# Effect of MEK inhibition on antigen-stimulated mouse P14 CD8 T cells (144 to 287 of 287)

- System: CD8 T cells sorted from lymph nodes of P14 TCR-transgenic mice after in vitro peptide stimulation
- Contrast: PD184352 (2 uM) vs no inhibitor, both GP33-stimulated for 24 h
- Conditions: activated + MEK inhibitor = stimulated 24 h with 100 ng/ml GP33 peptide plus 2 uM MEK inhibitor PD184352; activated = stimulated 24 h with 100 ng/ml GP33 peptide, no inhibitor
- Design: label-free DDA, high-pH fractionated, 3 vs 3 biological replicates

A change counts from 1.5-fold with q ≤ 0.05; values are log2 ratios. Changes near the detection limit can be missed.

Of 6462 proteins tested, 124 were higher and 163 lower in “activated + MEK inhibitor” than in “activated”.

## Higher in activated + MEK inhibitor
Aftiphilin (Aftph): +0.8; DNA-binding protein SATB1 (Satb1): +0.8; MICOS complex subunit MIC13 (Micos13): +0.8; WD repeat domain phosphoinositide-interacting protein 4 (Wdr45): +0.8; GTPase, IMAP family member 7 (Gimap7): +0.8; Krueppel-like factor 13 (Klf13): +0.8; Bifunctional 3'-5' exonuclease/ATP-dependent helicase WRN (Wrn): +0.8; Lysosome-associated membrane glycoprotein 2 (Lamp2): +0.8; Oxidation resistance protein 1 (Oxr1): +0.8; Sortilin-related receptor (Sorl1): +0.8; Centromere protein S (Cenps): +0.7; SH2 domain-containing protein 1A (Sh2d1a): +0.7; Arf-GAP domain and FG repeat-containing protein 1 (Agfg1): +0.7; Protein mono-ADP-ribosyltransferase PARP14 (Parp14): +0.7; Flotillin-1 (Flot1): +0.7.
Arsenite methyltransferase (As3mt): +0.7; Catalase (Cat): +0.7; LisH domain-containing protein ARMC9 (Armc9): +0.7; Small COPII coat GTPase SAR1A (Sar1a): +0.7; 2-iminobutanoate/2-iminopropanoate deaminase (Rida): +0.7; Programmed cell death protein 4 (Pdcd4): +0.7; Monoacylglycerol lipase ABHD6 (Abhd6): +0.7; PH domain leucine-rich repeat-containing protein phosphatase 1 (Phlpp1): +0.7; Microtubule-associated protein 4 (Map4): +0.7; General transcription factor II-I repeat domain-containing protein 1 (Gtf2ird1): +0.7; COMM domain-containing protein 7 (Commd7): +0.7; Tyrosine-protein phosphatase non-receptor type 12 (Ptpn12): +0.7; PHD finger protein 20-like protein 1 (Phf20l1): +0.7; Ena/VASP-like protein (Evl): +0.7; Protein 4.1 (Epb41): +0.7.
Zinc finger protein Aiolos (Ikzf3): +0.7; ArfGAP with dual PH domains 1 (Adap1): +0.7; Gamma-adducin (Add3): +0.7; Vesicle-associated membrane protein 7 (Vamp7): +0.7; Lysine-specific demethylase 2B (Kdm2b): +0.7; Tyrosine-protein phosphatase non-receptor type 22 (Ptpn22): +0.7; Translation factor Guf1, mitochondrial (Guf1): +0.6; Spectrin beta chain, non-erythrocytic 1 (Sptbn1): +0.6; Perilipin-3 (Plin3): +0.6; Protein phosphatase Slingshot homolog 2 (Ssh2): +0.6; Arf-GAP with SH3 domain, ANK repeat and PH domain-containing protein 1 (Asap1): +0.6; Transforming acidic coiled-coil-containing protein 1 (Tacc1): +0.6; Heterochromatin protein 1-binding protein 3 (Hp1bp3): +0.6; Leydig cell tumor 10 kDa protein homolog (D8Ertd738e): +0.6; Methylmalonate-semialdehyde/malonate-semialdehyde dehydrogenase [acylating], mitochondrial (Aldh6a1): +0.6.
GTP:AMP phosphotransferase AK3, mitochondrial (Ak3): +0.6; Apoptosis-associated speck-like protein containing a CARD (Pycard): +0.6; Rho GTPase-activating protein 18 (Arhgap18): +0.6; Major vault protein (Mvp): +0.6; Proteasome activator complex subunit 2 (Psme2): +0.6; Protein kinase C and casein kinase substrate in neurons protein 1 (Pacsin1): +0.6; Intermembrane lipid transfer protein VPS13C (Vps13c): +0.6; CTP synthase 2 (Ctps2): +0.6.

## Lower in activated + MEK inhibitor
H-2 class I histocompatibility antigen, D-37 alpha chain (H2-T23): -1.0; OX-2 membrane glycoprotein (Cd200): -1.0; 1-acyl-sn-glycerol-3-phosphate acyltransferase delta (Agpat4): -1.0; E3 ubiquitin-protein ligase MARCHF5 (Marchf5): -1.0; Proto-oncogene c-Rel (Rel): -1.0; CD82 antigen (Cd82): -1.0; ERO1-like protein alpha (Ero1a): -1.0; Microtubule-associated serine/threonine-protein kinase 3 (Mast3): -1.0; Immunoglobulin superfamily member 8 (Igsf8): -1.0.
Deubiquitinase OTUD6B (Otud6b): -1.0; Coiled-coil domain-containing protein 50 (Ccdc50): -1.0; CD44 antigen (Cd44): -1.0; tRNA (uracil-5-)-methyltransferase homolog A (Trmt2a): -1.0; Bifunctional arginine demethylase and lysyl-hydroxylase JMJD6 (Jmjd6): -1.0; Low-density lipoprotein receptor (Ldlr): -0.9; Kinase suppressor of Ras 1 (Ksr1): -0.9; TNF receptor-associated factor 4 (Traf4): -0.9; HCLS1-associated protein X-1 (Hax1): -0.9.
Peptidyl-prolyl cis-trans isomerase G (Ppig): -0.9; Ceramide synthase 2 (Cers2): -0.9; Lipoyl synthase, mitochondrial (Lias): -0.9; Rho-related GTP-binding protein RhoF (Rhof): -0.9; Interferon regulatory factor 4 (Irf4): -0.9; Nucleoredoxin (Nxn): -0.9; NF-kappa-B inhibitor delta (Nfkbid): -0.9; Threonylcarbamoyl-AMP synthase (Yrdc): -0.9; Serine hydroxymethyltransferase, cytosolic (Shmt1): -0.9.
Actin-related protein 2/3 complex subunit 1A (Arpc1a): -0.9; Large ribosomal subunit protein uL30-like 1 (Rpl7l1): -0.9; Nck-associated protein 1 (Nckap1): -0.9; COP9 signalosome complex subunit 7a (Cops7a): -0.9; DnaJ homolog subfamily B member 5 (Dnajb5): -0.9; TNF receptor-associated factor 6 (Traf6): -0.8; CCHC-type zinc finger nucleic acid binding protein (Cnbp): -0.8; REST corepressor 2 (Rcor2): -0.8; Nuclear factor NF-kappa-B p100 subunit (Nfkb2): -0.8.
Serine/threonine-protein kinase SIK3 (Sik3): -0.8; Large ribosomal subunit protein eL6 (Rpl6): -0.8; Small ribosomal subunit protein uS7 (Rps5): -0.8; Protein O-glucosyltransferase 2 (Poglut2): -0.8; F-box/LRR-repeat protein 6 (Fbxl6): -0.8; Four and a half LIM domains protein 3 (Fhl3): -0.8; 28S rRNA (uridine-N(3))-methyltransferase (Spout1): -0.8; A-kinase anchor protein 1, mitochondrial (Akap1): -0.8; Transforming growth factor beta-1 proprotein (Tgfb1): -0.8.
Dual specificity mitogen-activated protein kinase kinase 3 (Map2k3): -0.8; Choline-phosphate cytidylyltransferase A (Pcyt1a): -0.8; Transcriptional repressor NF-X1 (Nfx1): -0.8; 45 kDa calcium-binding protein (Sdf4): -0.8; Ubiquitin carboxyl-terminal hydrolase 45 (Usp45): -0.8; Calcium uniporter protein, mitochondrial (Mcu): -0.8; Fatty acid CoA ligase Acsl3 (Acsl3): -0.8; Methionine--tRNA ligase, mitochondrial (Mars2): -0.8; GTPase IMAP family member 5 (Gimap5): -0.8.
Hexokinase-2 (Hk2): -0.8; Lysine-rich nucleolar protein 1 (Knop1): -0.7; U3 small nucleolar RNA-interacting protein 2 (Rrp9): -0.7; Cytosolic endo-beta-N-acetylglucosaminidase (Engase): -0.7; Zinc finger protein 330 (Znf330): -0.7; ER membrane protein complex subunit 2 (Emc2): -0.7; Long-chain-fatty-acid--CoA ligase 4 (Acsl4): -0.7; NGFI-A-binding protein 2 (Nab2): -0.7; NHL repeat-containing protein 3 (Nhlrc3): -0.7.
Ubiquitin-conjugating enzyme E2 E1 (Ube2e1): -0.7; Lymphocyte activation gene 3 protein (Lag3): -0.7; Multifunctional procollagen lysine hydroxylase and glycosyltransferase LH3 (Plod3): -0.7; DNA (cytosine-5)-methyltransferase 3A (Dnmt3a): -0.7; GrpE protein homolog 2, mitochondrial (Grpel2): -0.7; Surfeit locus protein 2 (Surf2): -0.7; RNA-binding protein FXR2 (Fxr2): -0.7; Inositol 1,4,5-trisphosphate-gated calcium channel ITPR1 (Itpr1): -0.7; Nuclear pore complex protein Nup85 (Nup85): -0.7.
Small ribosomal subunit protein uS17 (Rps11): -0.7; Translation initiation factor eIF2B subunit delta (Eif2b4): -0.7; Early endosome antigen 1 (Eea1): -0.7; Ribosomal RNA small subunit methyltransferase NEP1 (Emg1): -0.7; Zinc phosphodiesterase ELAC protein 2 (Elac2): -0.7; WD repeat-containing protein 74 (Wdr74): -0.6; Cathepsin Z (Ctsz): -0.6; HEAT repeat-containing protein 3 (Heatr3): -0.6; Speckle targeted PIP5K1A-regulated poly(A) polymerase (Tut1): -0.6.
Mitochondrial fission regulator 1 (Mtfr1): -0.6; Integrin beta-1 (Itgb1): -0.6; DNA polymerase delta catalytic subunit (Pold1): -0.6; Regulator of chromosome condensation (Rcc1): -0.6; Ribosomal protein eL22-like 1 (Rpl22l1): -0.6; Small ribosomal subunit protein uS13 (Rps18): -0.6; ATPase PAAT (Paat): -0.6; Exosome complex component RRP45 (Exosc9): -0.6; NAD kinase (Nadk): -0.6.
Transcription regulator protein BACH2 (Bach2): -0.6.